NCU16698 – Twinfilin-1, Neurospora crassa

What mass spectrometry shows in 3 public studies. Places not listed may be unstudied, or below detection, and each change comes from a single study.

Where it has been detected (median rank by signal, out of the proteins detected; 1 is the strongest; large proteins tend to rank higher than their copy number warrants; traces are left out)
- conidia: #930 of 3600 (1 study)
- cultured cells: #1000 of 3200 (2 studies, 770 to 1300)
- mycelium: #1200 of 3600 (1 study)